# Cricetulus griseus Gid8 (GID complex subunit 8 homolog) [G3HGX7]

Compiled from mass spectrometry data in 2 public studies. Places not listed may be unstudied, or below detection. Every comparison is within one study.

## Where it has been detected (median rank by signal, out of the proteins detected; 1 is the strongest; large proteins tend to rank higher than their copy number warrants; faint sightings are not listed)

* CHO-K1 cells: #2500 of 5000 (2 studies, 2000 to 2900)
* CHO-K1GS cells: #2900 of 4700 (1 study)

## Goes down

* stationary phase (168 h) vs exponential growth phase (96 h) [non-antibody-producing CHO-K1GS cells grown in shake-flask culture]: 1.5x (n=4)